Trypanosoma brucei Tb927.6.400, peptidase M20/M25/M40, putative [Tb927.6.400:mRNA-p1]

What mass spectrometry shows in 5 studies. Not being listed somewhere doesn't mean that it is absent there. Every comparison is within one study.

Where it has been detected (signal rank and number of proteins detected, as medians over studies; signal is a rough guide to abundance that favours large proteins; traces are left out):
* bloodstream form; no. 310 of 3900 (1 study)
* cultured cells; no. 530 of 3700 (4 studies, 340 to 680)

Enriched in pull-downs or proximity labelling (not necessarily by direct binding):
* CARP3-BirA* proximity labelling vs control [streptavidin pull-downs from Trypanosoma brucei bloodstream forms]: 38-fold (n=3)